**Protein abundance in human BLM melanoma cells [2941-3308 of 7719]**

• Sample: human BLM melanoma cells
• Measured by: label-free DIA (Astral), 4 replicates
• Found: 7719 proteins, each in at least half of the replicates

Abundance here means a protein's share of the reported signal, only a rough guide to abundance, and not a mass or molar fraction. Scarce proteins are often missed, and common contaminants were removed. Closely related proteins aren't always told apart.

RBM26 [Q5T8P6]: 35 ppm; ALDOC [P09972]: 35 ppm, found in 2 of 4; RAB12 [Q6IQ22]: 35 ppm; AFG2A [Q8NB90]: 35 ppm; MIS18A [Q9NYP9]: 35 ppm; PYCR1 [P32322]: 35 ppm; SYVN1 [Q86TM6]: 34 ppm; RCOR3 [Q9P2K3]: 34 ppm.
WDR45B [Q5MNZ6]: 34 ppm; NUDT3 [O95989]: 34 ppm; TIGAR [Q9NQ88]: 34 ppm; BRD4 [O60885]: 34 ppm; RPP25L [Q8N5L8]: 34 ppm; ACY1 [Q03154]: 34 ppm; MLH1 [P40692]: 34 ppm; HIKESHI [Q53FT3]: 34 ppm.
LUC7L [Q9NQ29]: 34 ppm; KLF16 [Q9BXK1]: 34 ppm; RBM6 [P78332]: 34 ppm; CHP1 [Q99653]: 34 ppm; VPS53 [Q5VIR6]: 34 ppm; NR2F2/NR2F1 [P24468]: 34 ppm; ORC4 [O43929]: 34 ppm; DNAJA3 [Q96EY1]: 34 ppm.
PPP1R9B [Q96SB3]: 34 ppm; SMARCD2 [Q92925]: 34 ppm; GNE [Q9Y223]: 34 ppm; ARFIP1 [P53367]: 34 ppm; NT5C2 [P49902]: 34 ppm; CT45A10/CT45A8/CT45A9/… [P0DMU9]: 34 ppm; PPIC [P45877]: 34 ppm; OR5K1/OR5K2 [Q8NHB7]: 34 ppm, found in 3 of 4.
ARHGAP17 [Q68EM7]: 34 ppm; EPS15L1 [Q9UBC2]: 34 ppm; TIMM17A [Q99595]: 34 ppm; FAM136A [Q96C01]: 34 ppm; PIK3R4 [Q99570]: 34 ppm; SEC61G [P60059]: 34 ppm, found in 3 of 4; GOSR2 [O14653]: 34 ppm; HLTF [Q14527]: 34 ppm.
PACS1 [Q6VY07]: 34 ppm; TP53BP1 [Q12888]: 34 ppm; CHID1 [Q9BWS9]: 34 ppm; PANK4 [Q9NVE7]: 34 ppm; MRPL51 [Q4U2R6]: 34 ppm; SF3B5 [Q9BWJ5]: 34 ppm; SLC38A1 [Q9H2H9]: 34 ppm; RDH13 [Q8NBN7]: 33 ppm.
ARHGEF7 [Q14155]: 33 ppm; CPSF3 [Q9UKF6]: 33 ppm; TANC1 [Q9C0D5]: 33 ppm; MMS19 [Q96T76]: 33 ppm; CYBA [P13498]: 33 ppm; GLRX5 [Q86SX6]: 33 ppm; DNAJB6 [O75190]: 33 ppm; LARS2 [Q15031]: 33 ppm.
EPN1 [Q9Y6I3]: 33 ppm; PFDN5 [Q99471]: 33 ppm; MRPL40 [Q9NQ50]: 33 ppm; SMIM12 [Q96EX1]: 33 ppm; TRMT1 [Q9NXH9]: 33 ppm; COG4 [Q9H9E3]: 33 ppm; STX4 [Q12846]: 33 ppm; SLC7A6 [Q92536]: 33 ppm.
EIF1AD [Q8N9N8]: 33 ppm; CAMSAP1 [Q5T5Y3]: 33 ppm; IDH3B [O43837]: 33 ppm; JUND [P17535]: 33 ppm; FAM114A1 [Q8IWE2]: 33 ppm; ACYP1 [P07311]: 33 ppm; RSF1 [Q96T23]: 33 ppm; MRPL53 [Q96EL3]: 33 ppm.
BPNT2 [Q9NX62]: 33 ppm; RAB3GAP2 [Q9H2M9]: 33 ppm; IFIT5 [Q13325]: 33 ppm; PDLIM2 [Q96JY6]: 33 ppm; NUFIP2 [Q7Z417]: 33 ppm; CBX6 [O95503]: 33 ppm; CGGBP1 [Q9UFW8]: 33 ppm; CCNB2 [O95067]: 33 ppm.
RBM19 [Q9Y4C8]: 33 ppm; XRCC4 [Q13426]: 33 ppm; CYB5R1 [Q9UHQ9]: 33 ppm; SMAD5/SMAD1 [Q99717]: 33 ppm; NDUFAF7 [Q7L592]: 33 ppm; SPIN1 [Q9Y657]: 33 ppm; NUMBL [Q9Y6R0]: 33 ppm; PIK3C2A [O00443]: 33 ppm.
SLBP [Q14493]: 33 ppm; RFC1 [P35251]: 33 ppm; LUC7L3 [O95232]: 33 ppm; STRN [O43815]: 33 ppm; NAAA [Q02083]: 33 ppm; OCIAD2 [Q56VL3]: 33 ppm; WBP2 [Q969T9]: 33 ppm; NSUN4 [Q96CB9]: 32 ppm.
DBR1 [Q9UK59]: 32 ppm; NUSAP1 [Q9BXS6]: 32 ppm; MASTL [Q96GX5]: 32 ppm; KRI1 [Q8N9T8]: 32 ppm; FNDC3B [Q53EP0]: 32 ppm; TBC1D10B [Q4KMP7]: 32 ppm; AHDC1 [Q5TGY3]: 32 ppm; EXOC5 [O00471]: 32 ppm.
ALKBH5 [Q6P6C2]: 32 ppm; SDCBP [O00560]: 32 ppm; GTF2E2 [P29084]: 32 ppm; PRELID1 [Q9Y255]: 32 ppm; GOLPH3 [Q9H4A6]: 32 ppm; NIPSNAP3A [Q9UFN0]: 32 ppm; P4HA2 [O15460]: 32 ppm; TXLNG [Q9NUQ3]: 32 ppm.
FADS1 [O60427]: 32 ppm; AKT2 [P31751]: 32 ppm; RPS6KA1 [Q15418]: 32 ppm; ITSN1 [Q15811]: 32 ppm; TMED8 [Q6PL24]: 32 ppm; CDKAL1 [Q5VV42]: 32 ppm; EXOC1 [Q9NV70]: 32 ppm; ORC2 [Q13416]: 32 ppm.
GINS3 [Q9BRX5]: 32 ppm; SETD7 [Q8WTS6]: 32 ppm; SLIT1 [O75093]: 32 ppm; ZNF638 [Q14966]: 32 ppm; MDC1 [Q14676]: 32 ppm; PPIE [Q9UNP9]: 32 ppm; ARHGAP12 [Q8IWW6]: 32 ppm; STRN4 [Q9NRL3]: 32 ppm.
ITGAV [P06756]: 32 ppm; PCK2 [Q16822]: 32 ppm; RBM12B [Q8IXT5]: 32 ppm; ALG5 [Q9Y673]: 32 ppm; KNTC1 [P50748]: 32 ppm; UBAP2 [Q5T6F2]: 32 ppm; BCKDHA [P12694]: 32 ppm; STK38 [Q15208]: 32 ppm.
KTI12 [Q96EK9]: 32 ppm; WDR55 [Q9H6Y2]: 32 ppm; RNASEH2B [Q5TBB1]: 32 ppm; POLR1F [Q3B726]: 32 ppm; IQGAP2 [Q13576]: 32 ppm; THOC5 [Q13769]: 32 ppm; NUDT2 [P50583]: 32 ppm; CREB1 [P16220]: 32 ppm.
LSS [P48449]: 32 ppm; PI4K2A [Q9BTU6]: 32 ppm; ZFYVE16 [Q7Z3T8]: 32 ppm; NECAP1 [Q8NC96]: 31 ppm; GRK2 [P25098]: 31 ppm; ARMCX3 [Q9UH62]: 31 ppm; XPO4 [Q9C0E2]: 31 ppm; HOOK3 [Q86VS8]: 31 ppm.
GRN [P28799]: 31 ppm; GTPBP10 [A4D1E9]: 31 ppm; CDK9 [P50750]: 31 ppm; HMMR [O75330]: 31 ppm; RAF1 [P04049]: 31 ppm; BNIP1 [Q12981]: 31 ppm; DNAJC1 [Q96KC8]: 31 ppm; ATP2B4 [P23634]: 31 ppm.
RAB3A [P20336]: 31 ppm, found in 3 of 4; TCP11L1 [Q9NUJ3]: 31 ppm; VPS72 [Q15906]: 31 ppm; METTL26 [Q96S19]: 31 ppm; PKN2 [Q16513]: 31 ppm; RAB8B [Q92930]: 31 ppm; URB1 [O60287]: 31 ppm; CWC27 [Q6UX04]: 31 ppm.
AKT1 [P31749]: 31 ppm; PUS7 [Q96PZ0]: 31 ppm; MDN1 [Q9NU22]: 31 ppm; DAP [P51397]: 31 ppm; DDX41 [Q9UJV9]: 31 ppm; RELCH [Q9P260]: 31 ppm; COMMD4 [Q9H0A8]: 31 ppm; STK39 [Q9UEW8]: 31 ppm.
TSSC4 [Q9Y5U2]: 31 ppm; STK3 [Q13188]: 31 ppm; OSBPL9 [Q96SU4]: 31 ppm; TUBGCP2 [Q9BSJ2]: 31 ppm; CHCHD4 [Q8N4Q1]: 31 ppm; DNLZ [Q5SXM8]: 31 ppm; RAB27B [O00194]: 31 ppm; ECD [O95905]: 31 ppm.
SMARCAD1 [Q9H4L7]: 31 ppm; LY6K [Q17RY6]: 31 ppm; DPY19L1 [Q2PZI1]: 31 ppm; SEPHS1 [P49903]: 31 ppm; REPS1 [Q96D71]: 31 ppm; CFDP1 [Q9UEE9]: 31 ppm; PEG10 [Q86TG7]: 31 ppm; SLU7 [O95391]: 31 ppm.
AURKB [Q96GD4]: 31 ppm; PPHLN1 [Q8NEY8]: 31 ppm; TRIP11 [Q15643]: 31 ppm; EXOC6B [Q9Y2D4]: 31 ppm; GTF3C5 [Q9Y5Q8]: 31 ppm; TRUB1 [Q8WWH5]: 31 ppm; SCYL1 [Q96KG9]: 30 ppm; STAU2 [Q9NUL3]: 30 ppm.
FAIM [Q9NVQ4]: 30 ppm; MAVS [Q7Z434]: 30 ppm; SMPD4 [Q9NXE4]: 30 ppm; ATP6V0A1 [Q93050]: 30 ppm; DYNC2H1 [Q8NCM8]: 30 ppm; KIF16B [Q96L93]: 30 ppm; UTP11 [Q9Y3A2]: 30 ppm; SPDL1 [Q96EA4]: 30 ppm.
DYNLT3 [P51808]: 30 ppm; CSNK1D/CSNK1E [P48730]: 30 ppm; PNPO [Q9NVS9]: 30 ppm; FKBP9 [O95302]: 30 ppm; SSU72 [Q9NP77]: 30 ppm; KIF3A [Q9Y496]: 30 ppm; LIG4 [P49917]: 30 ppm; EXOC8 [Q8IYI6]: 30 ppm.
SMCHD1 [A6NHR9]: 30 ppm; GOSR1 [O95249]: 30 ppm; ARIH1 [Q9Y4X5]: 30 ppm; KIF15 [Q9NS87]: 30 ppm; LTV1 [Q96GA3]: 30 ppm; GDF10 [P55107]: 30 ppm, found in 2 of 4; UBE2L6 [O14933]: 30 ppm; LMAN2L [Q9H0V9]: 30 ppm.
URB2 [Q14146]: 30 ppm; SUMF2 [Q8NBJ7]: 30 ppm; IKBKG [Q9Y6K9]: 30 ppm; PCYT2 [Q99447]: 30 ppm; SLAIN2 [Q9P270]: 30 ppm; TIMM29 [Q9BSF4]: 30 ppm; TSEN34 [Q9BSV6]: 30 ppm; GPT2 [Q8TD30]: 30 ppm.
POLA2 [Q14181]: 30 ppm; APOBEC3B/APOBEC3A [Q9UH17]: 30 ppm; GOLGA3 [Q08378]: 30 ppm; NELFA [Q9H3P2]: 30 ppm; CYP20A1 [Q6UW02]: 30 ppm; SCCPDH [Q8NBX0]: 30 ppm; ECT2 [Q9H8V3]: 30 ppm; ALG2 [Q9H553]: 30 ppm.
RABL6 [Q3YEC7]: 30 ppm; PSME4 [Q14997]: 30 ppm; PRMT7 [Q9NVM4]: 30 ppm; HDGFL3 [Q9Y3E1]: 30 ppm; ARL6IP4 [Q66PJ3]: 30 ppm; GOLGA5 [Q8TBA6]: 30 ppm; GTF3C1 [Q12789]: 30 ppm; SLC29A1 [Q99808]: 30 ppm.
DDX31 [Q9H8H2]: 30 ppm; NUDT19 [A8MXV4]: 30 ppm; ACSL1 [P33121]: 30 ppm; JUN [P05412]: 30 ppm; SLC30A1 [Q9Y6M5]: 30 ppm; NCKIPSD [Q9NZQ3]: 30 ppm; STXBP3 [O00186]: 30 ppm; CHEK1 [O14757]: 30 ppm.
SHTN1 [A0MZ66]: 29 ppm; CRYZL1 [O95825]: 29 ppm; DBT [P11182]: 29 ppm; CYP51A1 [Q16850]: 29 ppm; PPP1R13L [Q8WUF5]: 29 ppm; MRPL35 [Q9NZE8]: 29 ppm; TXNRD2 [Q9NNW7]: 29 ppm; ERF [P50548]: 29 ppm.
GPATCH8 [Q9UKJ3]: 29 ppm; SOWAHC [Q53LP3]: 29 ppm; FOSL1 [P15407]: 29 ppm; UQCC2 [Q9BRT2]: 29 ppm; CD55 [P08174]: 29 ppm; MRPS25 [P82663]: 29 ppm; CCDC59 [Q9P031]: 29 ppm; YIF1A [O95070]: 29 ppm.
PDXDC1 [Q6P996]: 29 ppm; NFYB [P25208]: 29 ppm; UBE2G1 [P62253]: 29 ppm; POLE [Q07864]: 29 ppm; PREB [Q9HCU5]: 29 ppm; ELOA [Q14241]: 29 ppm; UBL4A [P11441]: 29 ppm; GNA13 [Q14344]: 29 ppm.
ARIH2 [O95376]: 29 ppm; CUTA [O60888]: 29 ppm; ZGPAT [Q8N5A5]: 29 ppm; DHX8 [Q14562]: 29 ppm; NAPG [Q99747]: 29 ppm; DNMBP [Q6XZF7]: 29 ppm; COMMD7 [Q86VX2]: 29 ppm; GIPC2 [Q8TF65]: 29 ppm, found in 3 of 4.
SMAP2 [Q8WU79]: 29 ppm; SMARCA1 [P28370]: 29 ppm; MAPK3 [P27361]: 29 ppm; TOE1 [Q96GM8]: 29 ppm; PIP4K2C [Q8TBX8]: 29 ppm; CNPY3 [Q9BT09]: 29 ppm; NCBP3 [Q53F19]: 29 ppm; PXMP2 [Q9NR77]: 29 ppm.
YARS2 [Q9Y2Z4]: 29 ppm; NBAS [A2RRP1]: 29 ppm; RBBP5 [Q15291]: 29 ppm; DCAF1 [Q9Y4B6]: 29 ppm; ENG [P17813]: 29 ppm; DHODH [Q02127]: 29 ppm; RAD18 [Q9NS91]: 29 ppm; MRGBP [Q9NV56]: 29 ppm.
PIP4K2A [P48426]: 29 ppm; EMC10 [Q5UCC4]: 29 ppm; TRAPPC5 [Q8IUR0]: 29 ppm; NR2C1 [P13056]: 29 ppm; NAA35 [Q5VZE5]: 29 ppm; GPR107 [Q5VW38]: 29 ppm; TSPYL1 [Q9H0U9]: 29 ppm; MRPL10 [Q7Z7H8]: 29 ppm.
TMEM41A [Q96HV5]: 29 ppm; IPO8 [O15397]: 29 ppm; MRPL50 [Q8N5N7]: 28 ppm; BAG5 [Q9UL15]: 28 ppm; BAIAP2 [Q9UQB8]: 28 ppm; BAD [Q92934]: 28 ppm; UBE4B [O95155]: 28 ppm; RABEPK [Q7Z6M1]: 28 ppm.
TMEM230 [Q96A57]: 28 ppm; SYMPK [Q92797]: 28 ppm; LDLR [P01130]: 28 ppm; CCDC93 [Q567U6]: 28 ppm; GPKOW [Q92917]: 28 ppm; COPE [O14579]: 28 ppm; CD99 [P14209]: 28 ppm; FAM76A [Q8TAV0]: 28 ppm.
WAC [Q9BTA9]: 28 ppm; BST2 [Q10589]: 28 ppm; INPP5K [Q9BT40]: 28 ppm; ZCCHC8 [Q6NZY4]: 28 ppm; UBQLN4 [Q9NRR5]: 28 ppm; ACP2 [P11117]: 28 ppm; MYO18A [Q92614]: 28 ppm; GTF3C2 [Q8WUA4]: 28 ppm.
TIMMDC1 [Q9NPL8]: 28 ppm; RPP14 [O95059]: 28 ppm; PIGK [Q92643]: 28 ppm; CHD3 [Q12873]: 28 ppm; FBXO7 [Q9Y3I1]: 28 ppm; ARMC8 [Q8IUR7]: 28 ppm; AURKA [O14965]: 28 ppm; ACBD3 [Q9H3P7]: 28 ppm.
VPS11 [Q9H270]: 28 ppm; ACTR1B [P42025]: 28 ppm; ZFP36L1 [Q07352]: 28 ppm; MMTAG2 [Q9BU76]: 28 ppm; FRYL [O94915]: 28 ppm; RWDD1 [Q9H446]: 28 ppm; CMTM6 [Q9NX76]: 28 ppm; SMURF1 [Q9HCE7]: 28 ppm, found in 2 of 4.
SH2D4A [Q9H788]: 28 ppm; SNX9 [Q9Y5X1]: 28 ppm; NF2 [P35240]: 28 ppm; VAC14 [Q08AM6]: 28 ppm; MYO1E [Q12965]: 28 ppm; RMC1 [Q96DM3]: 28 ppm; PDPR [Q8NCN5]: 28 ppm; TBP/TBPL2 [P20226]: 28 ppm.
PIGS [Q96S52]: 28 ppm; RABGAP1 [Q9Y3P9]: 28 ppm; USP36 [Q9P275]: 28 ppm; ALDH3A2 [P51648]: 28 ppm; FHL3 [Q13643]: 28 ppm; HSPA13 [P48723]: 28 ppm; PLEKHF1 [Q96S99]: 28 ppm; HMBS [P08397]: 28 ppm.